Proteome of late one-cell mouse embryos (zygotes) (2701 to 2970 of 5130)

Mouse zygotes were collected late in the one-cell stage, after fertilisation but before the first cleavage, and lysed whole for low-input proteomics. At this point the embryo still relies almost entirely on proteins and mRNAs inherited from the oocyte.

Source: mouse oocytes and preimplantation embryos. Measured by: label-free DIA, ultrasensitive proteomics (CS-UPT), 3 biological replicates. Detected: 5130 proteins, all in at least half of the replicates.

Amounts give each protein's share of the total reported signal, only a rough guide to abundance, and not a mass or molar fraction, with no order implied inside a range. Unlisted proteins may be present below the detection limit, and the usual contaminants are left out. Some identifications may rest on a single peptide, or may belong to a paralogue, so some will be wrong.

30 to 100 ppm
Symbol	Protein
Abcb1b	ATP-dependent translocase ABCB1
Abcc1	Multidrug resistance-associated protein 1
Acacb	Acetyl-CoA carboxylase 2
Acadl	Long-chain specific acyl-CoA dehydrogenase, mitochondrial
Acot13	Acyl-coenzyme A thioesterase 13
Actn3	Alpha-actinin-3
Ago3	Protein argonaute-3
Agr3	Anterior gradient protein 3
Aldoc	Fructose-bisphosphate aldolase C
Alg10b	Dol-P-Glc:Glc(2)Man(9)GlcNAc(2)-PP-Dol alpha-1,2-glucosyltransferase
Alg8	Dolichyl pyrophosphate Glc1Man9GlcNAc2 alpha-1,3-glucosyltransferase
Anapc7	Anaphase-promoting complex subunit 7
Apba2	Amyloid-beta A4 precursor protein-binding family A member 2
Aplf	Aprataxin and PNK-like factor
Arf4	ADP-ribosylation factor 4
Asap1	Arf-GAP with SH3 domain, ANK repeat and PH domain-containing protein 1
Ascc1	Activating signal cointegrator 1 complex subunit 1
Atox1	Copper transport protein ATOX1
Atp6v0a2	V-type proton ATPase 116 kDa subunit a 2
Atxn2	Ataxin-2
Aurkaip1	Small ribosomal subunit protein mS38
B2m	Beta-2-microglobulin
Babam1	BRISC and BRCA1-A complex member 1
Bet1	BET1 homolog
Bloc1s4	Biogenesis of lysosome-related organelles complex 1 subunit 4
Bmp2k	BMP-2-inducible protein kinase
Brap	BRCA1-associated protein
Btrc	F-box/WD repeat-containing protein 1A
Bub1	Mitotic checkpoint serine/threonine-protein kinase BUB1
Cab39	Calcium-binding protein 39
Camkmt	Calmodulin-lysine N-methyltransferase
Ccnt2	Cyclin-T2
Cdk11b	Cyclin-dependent kinase 11B
Cers5	Ceramide synthase 5
Cetn1	Centrin-1
Cfap298	Cilia- and flagella-associated protein 298
Chd1l	Chromodomain-helicase-DNA-binding protein 1-like
Chlsn	Cholesin
Chp1	Calcineurin B homologous protein 1
Clcn5	H(+)/Cl(-) exchange transporter 5
Clip2	CAP-Gly domain-containing linker protein 2
Cluh	Clustered mitochondria protein homolog
Clvs2	Clavesin-2
Cnot7	CCR4-NOT transcription complex subunit 7
Cog8	Conserved oligomeric Golgi complex subunit 8
Comtd1	Catechol O-methyltransferase domain-containing protein 1
Cox16	Cytochrome c oxidase assembly protein COX16 homolog, mitochondrial
Cpsf2	Cleavage and polyadenylation specificity factor subunit 2
Csnk1g3	Casein kinase I isoform gamma-3
Cstf1	Cleavage stimulation factor subunit 1
Daam1	Disheveled-associated activator of morphogenesis 1
Ddrgk1	DDRGK domain-containing protein 1
Ddx11	ATP-dependent DNA helicase DDX11
Dennd1a	DENN domain-containing protein 1A
Dhcr7	7-dehydrocholesterol reductase
Dipk1a	Divergent protein kinase domain 1A
Dlg1	Disks large homolog 1
Dnlz	DNL-type zinc finger protein
Dop1a	Protein DOP1A
Eef1a2	Elongation factor 1-alpha 2
Eef1e1	Eukaryotic translation elongation factor 1 epsilon-1
Ehd1	EH domain-containing protein 1
Enpp5	Ectonucleotide pyrophosphatase/phosphodiesterase family member 5
Entpd6	Ectonucleoside triphosphate diphosphohydrolase 6
Epsti1	Epithelial-stromal interaction protein 1
Exoc4	Exocyst complex component 4
Exosc3	Exosome complex component RRP40
Fam117b	Protein FAM117B
Fam91a1	Protein FAM91A1
Fdx1	Adrenodoxin, mitochondrial
Fen1	Flap endonuclease 1
Fibp	Acidic fibroblast growth factor intracellular-binding protein
Fmo3	Flavin-containing monooxygenase 3
Fmo5	Flavin-containing monooxygenase 5
Fnbp4	Formin-binding protein 4
Fnta	Protein farnesyltransferase/geranylgeranyltransferase type-1 subunit alpha
Fntb	Protein farnesyltransferase subunit beta
Fth1	Ferritin heavy chain
Ftl1	Ferritin light chain 1
Fus	RNA-binding protein FUS
Fut8	Alpha-(1,6)-fucosyltransferase
Gar1	H/ACA ribonucleoprotein complex subunit 1
Gcfc2	Intron Large complex component GCFC2
Gfm2	Ribosome-releasing factor 2, mitochondrial
Gipc1	PDZ domain-containing protein GIPC1
Git1	ARF GTPase-activating protein GIT1
Glul	Glutamine synthetase
Gns	N-acetylglucosamine-6-sulfatase
Golga4	Golgin subfamily A member 4
Gpc4	Glypican-4
Gpx3	Glutathione peroxidase 3
Gripap1	GRIP1-associated protein 1
Gstk1	Glutathione S-transferase kappa 1
Haus4	HAUS augmin-like complex subunit 4
Hdac2	Histone deacetylase 2
Herc2	E3 ubiquitin-protein ligase HERC2
Hgh1	Protein HGH1 homolog
Hikeshi	Protein Hikeshi
Hjurp	Holliday junction recognition protein
Hmgcl	Hydroxymethylglutaryl-CoA lyase, mitochondrial
Hmox2	Heme oxygenase 2
Hnrnpa0	Heterogeneous nuclear ribonucleoprotein A0
Hook3	Protein Hook homolog 3
Hps5	BLOC-2 complex member HPS5
Hsd17b7	3-keto-steroid reductase/17-beta-hydroxysteroid dehydrogenase 7
Hspa14	Heat shock 70 kDa protein 14
Ice1	Little elongation complex subunit 1
Il17ra	Interleukin-17 receptor A
Iqsec1	IQ motif and SEC7 domain-containing protein 1
Iscu	Iron-sulfur cluster assembly enzyme ISCU
Itsn1	Intersectin-1
Katna1	Katanin p60 ATPase-containing subunit A1
Katnal1	Katanin p60 ATPase-containing subunit A-like 1
Kct2	Keratinocyte-associated transmembrane protein 2
Kctd3	BTB/POZ domain-containing protein KCTD3
Kifc1	Kinesin-like protein KIFC1
Klf17	Krueppel-like factor 17
Larp4b	La-related protein 4B
Lhpp	Phospholysine phosphohistidine inorganic pyrophosphate phosphatase
Lipt2	Octanoyl-[acyl-carrier-protein]:protein N-octanoyltransferase LIPT2, mitochondrial
Llgl1	Lethal(2) giant larvae protein homolog 1
Lrch4	Leucine-rich repeat and calponin homology domain-containing protein 4
Lsm12	Protein LSM12
Lsm8	U6 snRNA-associated Sm-like protein LSm8
Mad1l1	Mitotic spindle assembly checkpoint protein MAD1
Magt1	Dolichyl-diphosphooligosaccharide--protein glycosyltransferase subunit MAGT1
Mastl	Serine/threonine-protein kinase greatwall
Mccc1	Methylcrotonoyl-CoA carboxylase subunit alpha, mitochondrial
Mcts1	Malignant T-cell-amplified sequence 1
Mcub	Calcium uniporter regulatory subunit MCUb, mitochondrial
Med20	Mediator of RNA polymerase II transcription subunit 20
Med25	Mediator of RNA polymerase II transcription subunit 25
Mia3	Transport and Golgi organization protein 1 homolog
Mipep	Mitochondrial intermediate peptidase
Mpc2	Mitochondrial pyruvate carrier 2
Mre11	Double-strand break repair protein MRE11
Mri1	Methylthioribose-1-phosphate isomerase
Mrpl38	Large ribosomal subunit protein mL38
Mrpl43	Large ribosomal subunit protein mL43
Mrpl58	Large ribosomal subunit protein mL62
Mrps28	Small ribosomal subunit protein bS1m
Mrps34	Small ribosomal subunit protein mS34
Mta3	Metastasis-associated protein MTA3
Mtx2	Metaxin-2
Mydgf	Myeloid-derived growth factor
Nanos2	Nanos homolog 2
Napsa	Napsin-A
Ncoa5	Nuclear receptor coactivator 5
Nfatc2ip	NFATC2-interacting protein
Nfkbib	NF-kappa-B inhibitor beta
Ninj2	Ninjurin-2
Nipsnap3b	Protein NipSnap homolog 3B
Nop56	Nucleolar protein 56
Nr2c1	Nuclear receptor subfamily 2 group C member 1
Nudt19	Acyl-coenzyme A diphosphatase NUDT19
Nudt7	Peroxisomal coenzyme A diphosphatase NUDT7
Nup155	Nuclear pore complex protein Nup155
Nusap1	Nucleolar and spindle-associated protein 1
Nxn	Nucleoredoxin
Pacrgl	PACRG-like protein
Pak4	Serine/threonine-protein kinase PAK 4
Pals1	Protein PALS1
Parp1	Poly [ADP-ribose] polymerase 1
Patl1	Protein PAT1 homolog 1
Pde3a	cGMP-inhibited 3',5'-cyclic phosphodiesterase 3A
Pdlim7	PDZ and LIM domain protein 7
Phospho2	Pyridoxal phosphate phosphatase PHOSPHO2
Pik3c2a	Phosphatidylinositol 4-phosphate 3-kinase C2 domain-containing subunit alpha
Pin1	Peptidyl-prolyl cis-trans isomerase NIMA-interacting 1
Pip4p1	Type 1 phosphatidylinositol 4,5-bisphosphate 4-phosphatase
Pla2g6	85/88 kDa calcium-independent phospholipase A2
Plec	Plectin
Pmm1	Phosphomannomutase 1
Polr2a	DNA-directed RNA polymerase II subunit RPB1
Polr2b	DNA-directed RNA polymerase II subunit RPB2
Prkar1a	cAMP-dependent protein kinase type I-alpha regulatory subunit
Prpf3	U4/U6 small nuclear ribonucleoprotein Prp3
Psen1	Presenilin-1
Psmb7	Proteasome subunit beta type-7
Psph	Phosphoserine phosphatase
Psrc1	Proline/serine-rich coiled-coil protein 1
Pstpip1	Proline-serine-threonine phosphatase-interacting protein 1
Pus7	Pseudouridylate synthase 7 homolog
Q8VCE4	Uncharacterized protein C9orf40 homolog
Rab10	Ras-related protein Rab-10
Rab17	Ras-related protein Rab-17
Rabgap1	Rab GTPase-activating protein 1
Rad17	Cell cycle checkpoint protein RAD17
Ralgps2	Ras-specific guanine nucleotide-releasing factor RalGPS2
Raly	RNA-binding protein Raly
Ramac	RNA guanine-N7 methyltransferase activating subunit
Ranbp2	E3 SUMO-protein ligase RanBP2
Raver1	Ribonucleoprotein PTB-binding 1
Rbm38	RNA-binding protein 38
Rbm39	RNA-binding protein 39
Reep4	Receptor expression-enhancing protein 4
Resf1	Retroelement silencing factor 1
Rhbdf2	Inactive rhomboid protein 2
Rhob	Rho-related GTP-binding protein RhoB
Rprd1a	Regulation of nuclear pre-mRNA domain-containing protein 1A
Rps6kb2	Ribosomal protein S6 kinase beta-2
Rrbp1	Ribosome-binding protein 1
Rsc1a1	Regulatory solute carrier protein family 1 member 1
Rspo2	R-spondin-2
Rtn3	Reticulon-3
Sap30bp	SAP30-binding protein
Seh1l	Nucleoporin SEH1
Serf2	Small EDRK-rich factor 2
Setd6	N-lysine methyltransferase SETD6
Sf3a2	Splicing factor 3A subunit 2
Sfxn5	Sideroflexin-5
Shroom2	Protein Shroom2
Ska3	SKA complex subunit 3
Slc26a2	Sulfate transporter
Slc39a7	Zinc transporter SLC39A7
Slc7a2	Cationic amino acid transporter 2
Smad2	Mothers against decapentaplegic homolog 2
Smad3	Mothers against decapentaplegic homolog 3
Snap29	Synaptosomal-associated protein 29
Snrpd1	Small nuclear ribonucleoprotein Sm D1
Snx16	Sorting nexin-16
Spc25	Kinetochore protein Spc25
Spcs1	Signal peptidase complex subunit 1
Srp54	Signal recognition particle subunit SRP54
Srp9	Signal recognition particle 9 kDa protein
Ssr4	Translocon-associated protein subunit delta
St7	Suppressor of tumorigenicity 7 protein
Stk24	Serine/threonine-protein kinase 24
Stk38	Serine/threonine-protein kinase 38
Stx7	Syntaxin-7
Stxbp1	Syntaxin-binding protein 1
Sycp2l	Synaptonemal complex protein 2-like
Synj2bp	Synaptojanin-2-binding protein
Sytl2	Synaptotagmin-like protein 2
Tiam2	Rho guanine nucleotide exchange factor TIAM2
Timm17a	Mitochondrial import inner membrane translocase subunit Tim17-A
Timm9	Mitochondrial import inner membrane translocase subunit Tim9
Timmdc1	Complex I assembly factor TIMMDC1, mitochondrial
Tkfc	Triokinase/FMN cyclase
Tmem120a	Transmembrane protein 120A
Tmem59	Transmembrane protein 59
Tomm40	Mitochondrial import receptor subunit TOM40 homolog
Tor1aip1	Torsin-1A-interacting protein 1
Tprn	Taperin
Trappc6b	Trafficking protein particle complex subunit 6B
Trip10	Cdc42-interacting protein 4
Trpc4ap	Short transient receptor potential channel 4-associated protein
Ttc17	Tetratricopeptide repeat protein 17
Txndc2	Thioredoxin domain-containing protein 2
Txndc9	Thioredoxin domain-containing protein 9
Ube2e3/Ube2e2	Ubiquitin-conjugating enzyme E2 E3
Ube4a	Ubiquitin conjugation factor E4 A
Uqcrh	Cytochrome b-c1 complex subunit 6, mitochondrial
Uros	Uroporphyrinogen-III synthase
Usp36	Ubiquitin carboxyl-terminal hydrolase 36
Vcpkmt	Protein N-lysine methyltransferase METTL21D
Vps13a	Intermembrane lipid transfer protein VPS13A
Vps35l	VPS35 endosomal protein-sorting factor-like
Washc4	WASH complex subunit 4
Wbp11	WW domain-binding protein 11
Wdr18	WD repeat-containing protein 18
Wdr47	WD repeat-containing protein 47
Wdr81	WD repeat-containing protein 81
Wipf2	WAS/WASL-interacting protein family member 2
Wwp2	NEDD4-like E3 ubiquitin-protein ligase WWP2
Yeats4	YEATS domain-containing protein 4
Yipf1	Protein YIPF1
Yrdc	Threonylcarbamoyl-AMP synthase
Ythdf2	YTH domain-containing family protein 2
Zranb2	Zinc finger Ran-binding domain-containing protein 2